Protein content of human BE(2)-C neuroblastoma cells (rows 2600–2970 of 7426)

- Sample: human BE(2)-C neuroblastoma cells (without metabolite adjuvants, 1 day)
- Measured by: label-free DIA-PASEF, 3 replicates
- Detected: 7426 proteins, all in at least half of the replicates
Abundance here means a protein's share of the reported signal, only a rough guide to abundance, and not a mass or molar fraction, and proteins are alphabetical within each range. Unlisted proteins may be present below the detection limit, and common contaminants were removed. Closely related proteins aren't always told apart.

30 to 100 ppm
gene,description
AATF,Protein AATF
ABCF3,ATP-binding cassette sub-family F member 3
ACBD3,Golgi resident protein GCP60
ADD2,Beta-adducin
ADPGK,ADP-dependent glucokinase
AGFG1,Arf-GAP domain and FG repeat-containing protein 1
AGPAT1,1-acyl-sn-glycerol-3-phosphate acyltransferase alpha
AHCTF1,Protein ELYS
AKAP1,"A-kinase anchor protein 1, mitochondrial"
AKAP8,A-kinase anchor protein 8
AKAP8L,A-kinase anchor protein 8-like
AKT1,RAC-alpha serine/threonine-protein kinase
ALDH16A1,Aldehyde dehydrogenase family 16 member A1
ALG8,"Dolichyl pyrophosphate Glc1Man9GlcNAc2 alpha-1,3-glucosyltransferase"
ANKLE2,Ankyrin repeat and LEM domain-containing protein 2
ANKRD17,Ankyrin repeat domain-containing protein 17
ANTXR2,Anthrax toxin receptor 2
ANXA11,Annexin A11
AP3M2,AP-3 complex subunit mu-2
ARFGAP1,ADP-ribosylation factor GTPase-activating protein 1
ARHGAP17,Rho GTPase-activating protein 17
ARHGEF6,Rho guanine nucleotide exchange factor 6
ARL6,ADP-ribosylation factor-like protein 6
ARL6IP4,ADP-ribosylation factor-like protein 6-interacting protein 4
ARPC1B,Actin-related protein 2/3 complex subunit 1B
ASPH,Aspartyl/asparaginyl beta-hydroxylase
ATAD2,ATPase family AAA domain-containing protein 2
ATG3,Ubiquitin-like-conjugating enzyme ATG3
ATG4B,Cysteine protease ATG4B
ATP7A,Copper-transporting ATPase 1
AUP1,Lipid droplet-regulating VLDL assembly factor AUP1
BAZ1A,Bromodomain adjacent to zinc finger domain protein 1A
BCAS2,Pre-mRNA-splicing factor SPF27
BRAT1,Integrator complex assembly factor BRAT1
BRD3,Bromodomain-containing protein 3
BRD4,Bromodomain-containing protein 4
BROX,BRO1 domain-containing protein BROX
CAB39L,Calcium-binding protein 39-like
CACNA2D2,Voltage-dependent calcium channel subunit alpha-2/delta-2
CAP2,Adenylyl cyclase-associated protein 2
CAPN1,Calpain-1 catalytic subunit
CARM1,Histone-arginine methyltransferase CARM1
CARS1,"Cysteine--tRNA ligase, cytoplasmic"
CAST,Calpastatin
CAT,Catalase
CBR4,3-oxoacyl-[acyl-carrier-protein] reductase
CCDC137,Coiled-coil domain-containing protein 137
CCDC59,Thyroid transcription factor 1-associated protein 26
CD151,CD151 antigen
CDC16,Cell division cycle protein 16 homolog
CDC40,Pre-mRNA-processing factor 17
CDC73,Parafibromin
CDK11A,Cyclin-dependent kinase 11A
CDS2,Phosphatidate cytidylyltransferase 2
CEND1,Cell cycle exit and neuronal differentiation protein 1
CEP41,Centrosomal protein of 41 kDa
CERS6,Ceramide synthase 6
CHMP1A,Charged multivesicular body protein 1a
CHRAC1,Chromatin accessibility complex protein 1
CIAO1,Probable cytosolic iron-sulfur protein assembly protein CIAO1
CLCN7,H(+)/Cl(-) exchange transporter 7
CLN6,Ceroid-lipofuscinosis neuronal protein 6
CMC2,COX assembly mitochondrial protein 2 homolog
CMTR1,Cap-specific mRNA (nucleoside-2'-O-)-methyltransferase 1
CNOT3,CCR4-NOT transcription complex subunit 3
COA1,Cytochrome c oxidase assembly factor 1 homolog
COA3,"Cytochrome c oxidase assembly factor 3 homolog, mitochondrial"
COA6,Cytochrome c oxidase assembly factor 6 homolog
COIL,Coilin
COQ6,"Ubiquinone biosynthesis monooxygenase COQ6, mitochondrial"
CPLX1,Complexin-1
CPNE8,Copine-8
CPSF1,Cleavage and polyadenylation specificity factor subunit 1
CSNK1E,Casein kinase I isoform epsilon
CTDSPL2,CTD small phosphatase-like protein 2
CTR9,RNA polymerase-associated protein CTR9 homolog
CTU1,Cytoplasmic tRNA 2-thiolation protein 1
DBR1,Lariat debranching enzyme
DCAF7,DDB1- and CUL4-associated factor 7
DCK,Deoxycytidine kinase
DCLK1,Serine/threonine-protein kinase DCLK1
DCPS,m7GpppX diphosphatase
DCUN1D1,DCN1-like protein 1
DDAH2,Putative hydrolase DDAH2
DDI2,Protein DDI1 homolog 2
DDRGK1,DDRGK domain-containing protein 1
DDX28,Probable ATP-dependent RNA helicase DDX28
DERA,Deoxyribose-phosphate aldolase
DHODH,"Dihydroorotate dehydrogenase (quinone), mitochondrial"
DHX29,ATP-dependent RNA helicase DHX29
DIP2B,Disco-interacting protein 2 homolog B
DNTTIP2,Deoxynucleotidyltransferase terminal-interacting protein 2
DOCK7,Dedicator of cytokinesis protein 7
DPH5,Diphthine methyl ester synthase
DYNC1I2,Cytoplasmic dynein 1 intermediate chain 2
EDC3,Enhancer of mRNA-decapping protein 3
EFNB2,Ephrin-B2
EHD1,EH domain-containing protein 1
EHMT1,Histone-lysine N-methyltransferase EHMT1
EIPR1,EARP and GARP complex-interacting protein 1
ELP1,Elongator complex protein 1
ENDOG,"Endonuclease G, mitochondrial"
ERAL1,"GTPase Era, mitochondrial"
ERAP1,Endoplasmic reticulum aminopeptidase 1
EXOSC3,Exosome complex component RRP40
EXOSC7,Exosome complex component RRP42
EXOSC8,Exosome complex component RRP43
FAF1,FAS-associated factor 1
FAM114A2,Protein FAM114A2
FBLN1,Fibulin-1
FBXO22,F-box only protein 22
FKBP11,Peptidyl-prolyl cis-trans isomerase FKBP11
FNTB,Protein farnesyltransferase subunit beta
FOXRED1,FAD-dependent oxidoreductase domain-containing protein 1
FRG1,Protein FRG1
FUNDC1,FUN14 domain-containing protein 1
GALK1,Galactokinase
GALNT1,Polypeptide N-acetylgalactosaminyltransferase 1
GATA2,Endothelial transcription factor GATA-2
GATAD2A,Transcriptional repressor p66-alpha
GBF1,Golgi-specific brefeldin A-resistance guanine nucleotide exchange factor 1
GIT2,ARF GTPase-activating protein GIT2
GK,Glycerol kinase
GLRX5,"Glutaredoxin-related protein 5, mitochondrial"
GMPPB,Mannose-1-phosphate guanylyltransferase catalytic subunit beta
GMPR2,GMP reductase 2
GNPAT,Dihydroxyacetone phosphate acyltransferase
GOLGA7,Golgin subfamily A member 7
GOLIM4,Golgi integral membrane protein 4
GORASP2,Golgi reassembly-stacking protein 2
GRPEL2,"GrpE protein homolog 2, mitochondrial"
GSTZ1,Maleylacetoacetate isomerase
GTF2F1,General transcription factor IIF subunit 1
GTPBP10,GTP-binding protein 10
GTPBP8,GTP-binding protein 8
GUF1,"Translation factor GUF1, mitochondrial"
HBS1L,HBS1-like protein
HEBP2,Heme-binding protein 2
HK2,Hexokinase-2
HLTF,Helicase-like transcription factor
HTRA2,"Serine protease HTRA2, mitochondrial"
INTS11,Integrator complex subunit 11
INTS3,Integrator complex subunit 3
IRF2BP2,Interferon regulatory factor 2-binding protein 2
ISY1,Pre-mRNA-splicing factor ISY1 homolog
ITPR1,"Inositol 1,4,5-trisphosphate-gated calcium channel ITPR1"
ITPR3,"Inositol 1,4,5-trisphosphate-gated calcium channel ITPR3"
KIF1A,Kinesin-like protein KIF1A
KIF22,Kinesin-like protein KIF22
KIF3A,Kinesin-like protein KIF3A
KPNA1,Importin subunit alpha-5
KPNA5,Importin subunit alpha-6
KYAT3,Kynurenine--oxoglutarate transaminase 3
LACTB2,Endoribonuclease LACTB2
LAMTOR2,Ragulator complex protein LAMTOR2
LARP7,La-related protein 7
LCMT1,Leucine carboxyl methyltransferase 1
LDHA,L-lactate dehydrogenase A chain
LEMD2,LEM domain-containing protein 2
LPIN1,Phosphatidate phosphatase LPIN1
LRRFIP1,Leucine-rich repeat flightless-interacting protein 1
LYPLA2,Acyl-protein thioesterase 2
MAD1L1,Mitotic spindle assembly checkpoint protein MAD1
MAP2K1,Dual specificity mitogen-activated protein kinase kinase 1
MAPRE3,Microtubule-associated protein RP/EB family member 3
MAVS,Mitochondrial antiviral-signaling protein
MAX,Protein max
MAZ,Myc-associated zinc finger protein
MBLAC2,Acyl-coenzyme A thioesterase MBLAC2
MBNL1,Muscleblind-like protein 1
MCMBP,Mini-chromosome maintenance complex-binding protein
MEAF6,Chromatin modification-related protein MEAF6
METTL9,Protein-L-histidine N-pros-methyltransferase
MFF,Mitochondrial fission factor
MFN1,Mitofusin-1
MGAT2,"Alpha-1,6-mannosyl-glycoprotein 2-beta-N-acetylglucosaminyltransferase"
MICU1,"Calcium uptake protein 1, mitochondrial"
MMGT1,ER membrane protein complex subunit 5
MMS19,MMS19 nucleotide excision repair protein homolog
MMUT,"Methylmalonyl-CoA mutase, mitochondrial"
MORF4L2,Mortality factor 4-like protein 2
MPP2,MAGUK p55 subfamily member 2
MPZL1,Myelin protein zero-like protein 1
MRPL35,Large ribosomal subunit protein bL35m
MRPL57,Large ribosomal subunit protein mL63
MTA3,Metastasis-associated protein MTA3
MTG1,Mitochondrial ribosome-associated GTPase 1
MTMR6,"Phosphatidylinositol-3,5-bisphosphate 3-phosphatase MTMR6"
MTPAP,"Poly(A) RNA polymerase, mitochondrial"
MVD,Diphosphomevalonate decarboxylase
NAA20,N-alpha-acetyltransferase 20
NAT14,Probable N-acetyltransferase 14
NBN,Nibrin
NDRG3,Protein NDRG3
NELFA,Negative elongation factor A
NELFB,Negative elongation factor B
NELFCD,Negative elongation factor C/D
NES,Nestin
NKIRAS2,NF-kappa-B inhibitor-interacting Ras-like protein 2
NKRF,NF-kappa-B-repressing factor
NLE1,Notchless protein homolog 1
NOVA2,RNA-binding protein Nova-2
NRP1,Neuropilin-1
NSFL1C,NSFL1 cofactor p47
NT5C,"5'(3')-deoxyribonucleotidase, cytosolic type"
NT5DC1,5'-nucleotidase domain-containing protein 1
NTHL1,Endonuclease III-like protein 1
NTMT1,N-terminal Xaa-Pro-Lys N-methyltransferase 1
NUBP1,Cytosolic Fe-S cluster assembly factor NUBP1
NUDCD3,NudC domain-containing protein 3
NUFIP2,FMR1-interacting protein NUFIP2
NUP58,Nucleoporin p58/p45
NUP88,Nuclear pore complex protein Nup88
NXF1,Nuclear RNA export factor 1
OAS3,2'-5'-oligoadenylate synthase 3
OCRL,Inositol polyphosphate 5-phosphatase OCRL
OSBPL3,Oxysterol-binding protein-related protein 3
OSGEPL1,"tRNA N6-adenosine threonylcarbamoyltransferase, mitochondrial"
OTUD6B,Deubiquitinase OTUD6B
OXSR1,Serine/threonine-protein kinase OSR1
P4HA1,Prolyl 4-hydroxylase subunit alpha-1
PAF1,RNA polymerase II-associated factor 1 homolog
PAPOLG,Poly(A) polymerase gamma
PCBD2,Pterin-4-alpha-carbinolamine dehydratase 2
PCCA,"Propionyl-CoA carboxylase alpha chain, mitochondrial"
PCYT1A,Choline-phosphate cytidylyltransferase A
PDF,"Peptide deformylase, mitochondrial"
PDXDC1,Pyridoxal-dependent decarboxylase domain-containing protein 1
PEX11B,Peroxisomal membrane protein 11B
PFDN4,Prefoldin subunit 4
PFDN6,Prefoldin subunit 6
PFKL,"ATP-dependent 6-phosphofructokinase, liver type"
PGAP4,GPI-N-acetylgalactosamine transferase PGAP4
PGGT1B,Geranylgeranyl transferase type-1 subunit beta
PGP,Glycerol-3-phosphate phosphatase
PHC2,Polyhomeotic-like protein 2
PI4K2A,Phosphatidylinositol 4-kinase type 2-alpha
PICALM,Phosphatidylinositol-binding clathrin assembly protein
PIGT,GPI-anchor transamidase component PIGT
PLCB4,"1-phosphatidylinositol 4,5-bisphosphate phosphodiesterase beta-4"
PLOD1,"Procollagen-lysine,2-oxoglutarate 5-dioxygenase 1"
PLPP6,Polyisoprenoid diphosphate/phosphate phosphohydrolase PLPP6
PLXNA2,Plexin-A2
PLXNB2,Plexin-B2
PM20D2,Xaa-Arg dipeptidase
PMM2,Phosphomannomutase 2
POLR1A,DNA-directed RNA polymerase I subunit RPA1
POLR1G,DNA-directed RNA polymerase I subunit RPA34
POLR2A,DNA-directed RNA polymerase II subunit RPB1
POLR2C,DNA-directed RNA polymerase II subunit RPB3
POLR2G,DNA-directed RNA polymerase II subunit RPB7
PPM1B,Protein phosphatase 1B
PPOX,Protoporphyrinogen oxidase
PPP1R18,Phostensin
PPP2R2D,Serine/threonine-protein phosphatase 2A 55 kDa regulatory subunit B delta isoform
PQBP1,Polyglutamine-binding protein 1
PRKAR1B,cAMP-dependent protein kinase type I-beta regulatory subunit
PRKAR2A,cAMP-dependent protein kinase type II-alpha regulatory subunit
PRPF38B,Pre-mRNA-splicing factor 38B
PTP4A1,Protein tyrosine phosphatase type IVA 1
PTPN9,Tyrosine-protein phosphatase non-receptor type 9
PUDP,Pseudouridine-5'-phosphatase
QTRT2,Queuine tRNA-ribosyltransferase accessory subunit 2
RAC3,Ras-related C3 botulinum toxin substrate 3
RAD54L2,Helicase ARIP4
RAP2B,Ras-related protein Rap-2b
RBM19,Probable RNA-binding protein 19
RBM27,RNA-binding protein 27
RBM42,RNA-binding protein 42
RBMS1,"RNA-binding motif, single-stranded-interacting protein 1"
RCC1L,RCC1-like G exchanging factor-like protein
RFC1,Replication factor C subunit 1
RHOT1,Mitochondrial Rho GTPase 1
RIDA,2-iminobutanoate/2-iminopropanoate deaminase
RING1,E3 ubiquitin-protein ligase RING1
RIOX1,Ribosomal oxygenase 1
RLIG1,RNA ligase 1
RNF214,RING finger protein 214
RPA3,Replication protein A 14 kDa subunit
RPAP3,RNA polymerase II-associated protein 3
RPS6KA1,Ribosomal protein S6 kinase alpha-1
RRAGA,Ras-related GTP-binding protein A
RRM2B,Ribonucleoside-diphosphate reductase subunit M2 B
RRP7A,Ribosomal RNA-processing protein 7 homolog A
RSU1,Ras suppressor protein 1
RTF1,RNA polymerase-associated protein RTF1 homolog
RUSF1,RUS family member 1
SCFD1,Sec1 family domain-containing protein 1
SEC23IP,SEC23-interacting protein
SEC24B,Protein transport protein Sec24B
SEL1L,Protein sel-1 homolog 1
SETD3,Actin-histidine N-methyltransferase
SGTB,Small glutamine-rich tetratricopeptide repeat-containing protein beta
SH3BGRL,Adapter SH3BGRL
SIL1,Nucleotide exchange factor SIL1
SLC25A20,Mitochondrial carnitine/acylcarnitine carrier protein
SMAD3,Mothers against decapentaplegic homolog 3
SMARCB1,SWI/SNF-related matrix-associated actin-dependent regulator of chromatin subfamily B member 1
SMS,Spermine synthase
SNAP23,Synaptosomal-associated protein 23
SNAP25,Synaptosomal-associated protein 25
SORT1,Sortilin
SREK1,Splicing regulatory glutamine/lysine-rich protein 1
SRFBP1,Serum response factor-binding protein 1
SRSF4,Serine/arginine-rich splicing factor 4
STAT3,Signal transducer and activator of transcription 3
STRN3,Striatin-3
STX1A,Syntaxin-1A
SYNM,Synemin
TAGLN3,Transgelin-3
TARBP2,RISC-loading complex subunit TARBP2
TASOR,Protein TASOR
TBC1D15,TBC1 domain family member 15
TBCD,Tubulin-specific chaperone D
TBCE,Tubulin-specific chaperone E
TBL1XR1,F-box-like/WD repeat-containing protein TBL1XR1
THG1L,Probable tRNA(His) guanylyltransferase
THNSL1,Threonine synthase-like 1
THOC1,THO complex subunit 1
THOC5,THO complex subunit 5
THOC7,THO complex subunit 7
THUMPD1,THUMP domain-containing protein 1
TIMM21,Mitochondrial import inner membrane translocase subunit Tim21
TLE3,Transducin-like enhancer protein 3
TMEM214,Transmembrane protein 214
TMOD2,Tropomodulin-2
TMTC3,Protein O-mannosyl-transferase TMTC3
TMUB1,Transmembrane and ubiquitin-like domain-containing protein 1
TMX2,Thioredoxin-related transmembrane protein 2
TRAPPC3,Trafficking protein particle complex subunit 3
TRIM2,Tripartite motif-containing protein 2
TRIP12,E3 ubiquitin-protein ligase TRIP12
TRMT5,tRNA (guanine(37)-N(1))-methyltransferase
TRUB1,Pseudouridylate synthase TRUB1
TSG101,Tumor susceptibility gene 101 protein
TSNAX,Translin-associated protein X
TSPAN6,Tetraspanin-6
TUBGCP3,Gamma-tubulin complex component 3
UBE2R2,Ubiquitin-conjugating enzyme E2 R2
UBE2Z,Ubiquitin-conjugating enzyme E2 Z
UBE3A,Ubiquitin-protein ligase E3A
UBXN7,UBX domain-containing protein 7
UFC1,Ubiquitin-fold modifier-conjugating enzyme 1
UGP2,UTP--glucose-1-phosphate uridylyltransferase
UNC119,Protein unc-119 homolog A
UNG,Uracil-DNA glycosylase
UROD,Uroporphyrinogen decarboxylase
USP9Y,Ubiquitin carboxyl-terminal hydrolase 9Y
UTP25,U3 small nucleolar RNA-associated protein 25 homolog
VAV2,Guanine nucleotide exchange factor VAV2
VMA21,Vacuolar ATPase assembly integral membrane protein VMA21
VPS11,Vacuolar protein sorting-associated protein 11 homolog
VPS45,Vacuolar protein sorting-associated protein 45
WASHC5,WASH complex subunit 5
WBP2,WW domain-binding protein 2
WDR4,tRNA (guanine-N(7)-)-methyltransferase non-catalytic subunit WDR4
WFS1,Wolframin
WRNIP1,ATPase WRNIP1
WTAP,Pre-mRNA-splicing regulator WTAP
XXYLT1,Xyloside xylosyltransferase 1
YIPF5,Protein YIPF5
YTHDC2,3'-5' RNA helicase YTHDC2
YTHDF2,YTH domain-containing family protein 2
ZC3H4,Zinc finger CCCH domain-containing protein 4
ZC3HC1,Zinc finger C3HC-type protein 1
ZCCHC3,Zinc finger CCHC domain-containing protein 3
ZMYND8,MYND-type zinc finger-containing chromatin reader ZMYND8
ZNF428,Zinc finger protein 428
ZNF598,E3 ubiquitin-protein ligase ZNF598
ZNF787,Zinc finger protein 787
ZW10,Centromere/kinetochore protein zw10 homolog